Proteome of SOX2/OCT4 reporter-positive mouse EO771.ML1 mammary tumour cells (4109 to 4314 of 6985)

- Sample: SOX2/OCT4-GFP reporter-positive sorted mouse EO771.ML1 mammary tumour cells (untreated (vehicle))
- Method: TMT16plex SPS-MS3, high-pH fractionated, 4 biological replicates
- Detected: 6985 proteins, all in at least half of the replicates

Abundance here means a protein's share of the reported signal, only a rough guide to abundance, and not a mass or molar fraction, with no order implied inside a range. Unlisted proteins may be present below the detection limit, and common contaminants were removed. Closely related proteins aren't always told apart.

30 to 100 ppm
gene	description
4931406C07Rik	RIKEN cDNA 4931406C07 gene
Acp1	Acid phosphatase 1, soluble
Acp2	Lysosomal acid phosphatase
Adamts1	A disintegrin and metalloproteinase with thrombospondin motifs 1
Adh7	All-trans-retinol dehydrogenase [NAD(+)] ADH7
Agap1	Arf-GAP with GTPase, ANK repeat and PH domain-containing protein 1
Agfg2	Arf-GAP domain and FG repeat-containing protein 2
Alad	Delta-aminolevulinic acid dehydratase
Ammecr1l	AMMECR1-like protein
Anp32b	Acidic leucine-rich nuclear phosphoprotein 32 family member B
Appbp2	Amyloid protein-binding protein 2
Appl1	DCC-interacting protein 13-alpha
Araf	Serine/threonine-protein kinase A-Raf
Arid1b	AT-rich interactive domain-containing protein 1B
Asap2	MKIAA0400 protein
Atp5mk	ATP synthase F(0) complex subunit k, mitochondrial
Blm	Bloom syndrome protein homolog
Bnip2	BCL2/adenovirus E1B 19 kDa protein-interacting protein 2
Bola3	BolA-like protein 3
Brd1	Bromodomain-containing protein 1
Capn5	Calpain catalytic domain-containing protein
Ccdc127	Coiled-coil domain-containing protein 127
Ccdc137	Coiled-coil domain-containing protein 137
Ccdc43	Coiled-coil domain-containing protein 43
Ccdc53	WASH complex subunit 3
Cdca8	Borealin
Chd3	Chromodomain helicase DNA-binding protein 3
Chmp1a	Charged multivesicular body protein 1a
Chmp6	Chromatin modifying protein 6
Ciapin1	Anamorsin
Clcn3	Chloride channel protein
Clcn6	Chloride channel protein
Cmbl	Carboxymethylenebutenolidase homolog
Cmss1	Protein CMSS1
Comt	Catechol O-methyltransferase
Comtd1	Catechol O-methyltransferase domain-containing protein 1
Cox6b1	Cytochrome c oxidase subunit 6B1
Cpped1	Serine/threonine-protein phosphatase CPPED1
Crtc2	CREB-regulated transcription coactivator 2
Cst3	Cystatin domain-containing protein
Ctdsp1	CTD (Carboxy-terminal domain, RNA polymerase II, polypeptide A) small phosphatase 1
Ctsz	Cathepsin Z
Ctu1	Cytoplasmic tRNA 2-thiolation protein 1
Cul7	Cullin 7
Cybc1	Cytochrome b-245 chaperone 1
Dbn1	Drebrin
Dbr1	Lariat debranching enzyme
Dennd4b	DENN domain-containing protein 4B
Dlgap4	Disks large-associated protein 4
Dmac2l	ATP synthase subunit s, mitochondrial
Dnajc25	DnaJ homolog subfamily C member 25
Dpm1	Dolichol-phosphate mannosyltransferase subunit 1
Elf2	ETS domain-containing protein
Endog	Endonuclease G, mitochondrial
Ercc4	DNA repair endonuclease XPF
Exd2	Exonuclease 3'-5' domain-containing protein 2
Fam177a1	Protein FAM177A1
Fam185a	Protein FAM185A
Fam32a	Protein FAM32A
Fam76a	Protein FAM76A
Fam83g	Protein FAM83G
Fbxo30	F-box only protein 30
Fhl3	Four and a half LIM domains protein 3
Fis1	Mitochondrial fission 1 protein
Fuca2	Plasma alpha-L-fucosidase
Gbas	NIPSNAP domain-containing protein
Gid4	Glucose-induced degradation protein 4 homolog
Gimap5	GTPase IMAP family member 5
Glce	D-glucuronyl C5-epimerase
Glipr2	Golgi-associated plant pathogenesis-related protein 1
Gnpnat1	Glucosamine 6-phosphate N-acetyltransferase
Gpx8	Probable glutathione peroxidase 8
Gss	Glutathione synthetase
H6pd	GDH/6PGL endoplasmic bifunctional protein
Hcfc2	Host cell factor 2
Hdhd2	Haloacid dehalogenase-like hydrolase domain-containing protein 2
Hgfac	Hepatocyte growth factor activator
Htatip2	Protein HTATIP2
Ifitm3	Interferon-induced transmembrane protein 3
Irf2bp1	Interferon regulatory factor 2-binding protein 1
Katna1	Katanin p60 ATPase-containing subunit A1
Kctd10	BTB/POZ domain-containing adapter for CUL3-mediated RhoA degradation protein 3
Kdsr	3-ketodihydrosphingosine reductase
Klhdc3	Kelch domain-containing protein 3
Klhl22	Kelch-like protein 22
Kmt2b	Histone-lysine N-methyltransferase 2B
Knop1	Lysine-rich nucleolar protein 1
Lamtor3	Ragulator complex protein LAMTOR3
Lbr	Delta(14)-sterol reductase LBR
Leo1	RNA polymerase-associated protein LEO1
Lrp10	CUB domain-containing protein
Lrp6	Low-density lipoprotein receptor-related protein
Lrrc8a	Volume-regulated anion channel subunit LRRC8A
Lsm14b	Protein LSM14 homolog B
Lzts2	Leucine zipper putative tumor suppressor 2
Man1a2	Mannosyl-oligosaccharide 1,2-alpha-mannosidase IB
Map3k7	Mitogen-activated protein kinase kinase kinase 7
Marf1	Meiosis regulator and mRNA stability factor 1
Med27	Mediator of RNA polymerase II transcription subunit 27
Mgst1	Microsomal glutathione S-transferase 1
Mrm3	rRNA methyltransferase 3, mitochondrial
Mrpl9	Mitochondrial ribosomal protein L9
Mrps24	Small ribosomal subunit protein uS3m
Mtf2	Metal-response element-binding transcription factor 2
Mtmr9	Myotubularin-related protein 9
Myo9a	Unconventional myosin-IXa
N6amt2	EEF1A lysine methyltransferase 1
Ncoa2	Nuclear receptor coactivator
Ndufa6	NADH dehydrogenase [ubiquinone] 1 alpha subcomplex subunit 6
Ndufb8	NADH dehydrogenase [ubiquinone] 1 beta subcomplex subunit 8, mitochondrial
Nepro	Nucleolus and neural progenitor protein
Nif3l1	NIF3-like protein 1
Nmnat3	Nicotinamide/nicotinic acid mononucleotide adenylyltransferase 3
Nob1	RNA-binding protein NOB1
Nol9	Polynucleotide 5'-hydroxyl-kinase NOL9
Nr2c2	Nr2c2 protein
Nr2f2	Uncharacterized protein
Ntan1	Protein N-terminal asparagine amidohydrolase
Nxf3	Nuclear RNA export factor 3
Osgep	Probable tRNA N6-adenosine threonylcarbamoyltransferase
Otc	Ornithine transcarbamylase, isoform CRA_a
Pdp2	[Pyruvate dehydrogenase [acetyl-transferring]]-phosphatase 2, mitochondrial
Pex1	Peroxisomal ATPase PEX1
Pex3	Peroxisomal biogenesis factor 3
Plscr1	Phospholipid scramblase
Pold2	DNA polymerase delta subunit 2
Pole4	DNA polymerase epsilon subunit 4
Polr1d	RNA polymerase 1-3, isoform CRA_a
Polr2c	DNA-directed RNA polymerase II subunit RPB3
Polr2i	DNA-directed RNA polymerase II subunit RPB9
Pot1	Protection of telomeres protein 1
Ppil3	Peptidyl-prolyl cis-trans isomerase-like 3
Ppip5k2	Inositol hexakisphosphate and diphosphoinositol-pentakisphosphate kinase 2
Ppm1f	Protein phosphatase 1F
Ppp1r12b	Protein phosphatase 1 regulatory subunit 12B
Ppp1r37	Protein phosphatase 1 regulatory subunit 37
Prag1	Inactive tyrosine-protein kinase PRAG1
Prkar1b	cAMP-dependent protein kinase type I-beta regulatory subunit
Prpf18	Pre-mRNA-splicing factor 18
Ptgr3	Prostaglandin reductase-3
Ptp4a2	Protein tyrosine phosphatase type IVA 2
QNG1	Queuosine 5'-phosphate N-glycosylase/hydrolase
Qsox2	Sulfhydryl oxidase 2
Qtrt1	Queuine tRNA-ribosyltransferase catalytic subunit 1
R3hdm1	R3hdm1 protein
Rbbp9	Retinoblastoma binding protein 9
Rhox2d	Reproductive homeobox 2D
Rnf14	E3 ubiquitin-protein ligase RNF14
Rpl35	Large ribosomal subunit protein uL29
Rpp30	Ribonuclease P protein subunit p30
Rpp38	Ribonuclease P protein subunit p38
Rraga	Ras-related GTP-binding protein A
Sar1a	Uncharacterized protein
Sdc2	Syndecan
Septin6	Septin-6
Sfxn3	Sideroflexin-3
Sinhcaf	SIN3-HDAC complex-associated factor
Ski	Ski oncogene
Slc11a2	Natural resistance-associated macrophage protein 2
Slc25a10	Mitochondrial dicarboxylate carrier
Slc25a30	Kidney mitochondrial carrier protein 1
Slc35a1	CMP-sialic acid transporter
Smap2	Stromal membrane-associated protein 2
Snrpb2	U2 small nuclear ribonucleoprotein B''
Snrpe	Small nuclear ribonucleoprotein E
Snx12	Sorting nexin 12, isoform CRA_b
Sod1	Superoxide dismutase [Cu-Zn]
Spcs3	Signal peptidase complex subunit 3
Stk38l	Serine/threonine-protein kinase 38-like
Stx4	Syntaxin-4
Stx7	Syntaxin-7
Tasor2	Protein TASOR 2
Tbc1d13	TBC1 domain family member 13
Tbcel	Tubulin-specific chaperone cofactor E-like protein
Tbck	TBC domain-containing protein kinase-like protein
Tecr	Gpsn2 protein
Tmem106b	Transmembrane protein 106B
Tmem30a	Cell cycle control protein 50A
Tmem9	Proton-transporting V-type ATPase complex assembly regulator TMEM9
Tnfrsf1a	Uncharacterized protein
Tnip1	TNFAIP3-interacting protein 1
Tom1	Target of Myb1 membrane trafficking protein
Tomm20	Mitochondrial import receptor subunit TOM20 homolog
Trim27	Zinc finger protein RFP
Trnau1ap	tRNA selenocysteine 1-associated protein 1
Tsen2	tRNA-splicing endonuclease subunit Sen2
Ttc5	Uncharacterized protein
Tuba8	Tubulin alpha-8 chain
Txn2	Thioredoxin, mitochondrial
Ubap1	Ubiquitin-associated protein 1
Ufd1l	Ubiquitin recognition factor in ER-associated degradation protein 1
Uhrf1bp1	UHRF1 (ICBP90)-binding protein 1
Uimc1	BRCA1-A complex subunit RAP80
Uqcrb	Cytochrome b-c1 complex subunit 7
Vezf1	Vascular endothelial zinc finger 1
Vma21	Vacuolar ATPase assembly integral membrane protein Vma21
Vps25	Vacuolar protein-sorting-associated protein 25
Wbscr22	Williams Beuren syndrome chromosome region 22
Wipi1	WD repeat domain phosphoinositide-interacting protein 1
Ykt6	Synaptobrevin homolog YKT6
Ythdc2	3'-5' RNA helicase YTHDC2
Zfp280d	Zinc finger protein 280D
Zfp292	Zinc finger protein 292
Zfp644	Zinc finger protein 644
Znf787	Zinc finger protein 787
Zng1	Zinc-regulated GTPase metalloprotein activator 1